# PrkA AAA domain-containing protein (PA0588) in Pseudomonas aeruginosa [Q9I5U9]

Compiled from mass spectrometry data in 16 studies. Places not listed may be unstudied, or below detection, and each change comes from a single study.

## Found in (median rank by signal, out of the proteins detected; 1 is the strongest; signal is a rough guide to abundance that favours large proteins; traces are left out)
- cultured cells  rank 120 of 2800 (11 studies, middle half 70 to 230)
- cultured cells (Pseudomonas aeruginosa with Pseudomonas phage WCHPA-P1)  rank 240 of 3400 (1 study)
- cultured cells (Pseudomonas aeruginosa with Pseudomonas phage phiKZ)  rank 380 of 3000 (2 studies, 310 to 460)
- intracellular in epithelial cells (Pseudomonas aeruginosa with Homo sapiens)  rank 1600 of 4200 (1 study)

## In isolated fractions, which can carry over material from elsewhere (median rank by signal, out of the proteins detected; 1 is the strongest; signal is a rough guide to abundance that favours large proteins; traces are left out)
- cultured cells, cell surface  rank 38 of 930 (1 study)
- cultured cells, soluble fraction  rank 280 of 2200 (1 study)

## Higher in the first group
- Pseudomonas aeruginosa clinical isolate LESB58 grown in cation-adjusted Mueller-Hinton broth | hydrogen peroxide (2 h) vs untreated 2 h control | 2.5× (n=4)

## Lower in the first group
- Pseudomonas aeruginosa cultured in LB medium to early stationary phase | oxaborole-resistant mutant 5 vs wild type | 1.6× (n=4)
- Pseudomonas aeruginosa cultured in LB medium to early stationary phase | oxaborole-resistant mutant 7 vs wild type | 1.6× (n=4)
- Pseudomonas aeruginosa cultured in LB medium to early stationary phase | oxaborole-resistant mutant 10 vs wild type | 2.8× (n=4)
- Pseudomonas aeruginosa cultured in LB medium to early stationary phase | oxaborole-resistant mutant 11 vs wild type | 2.8× (n=4)

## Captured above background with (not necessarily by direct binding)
- probe-labelled, biotin-enriched proteins from Pseudomonas aeruginosa PAO1 cells | heme probe IW39 vs DMSO, cells grown in minimal medium | 2.6× (n=4)
- probe-labelled, biotin-enriched proteins from Pseudomonas aeruginosa PAO1 cells | heme probe IW02 vs DMSO | 2.1× (n=4)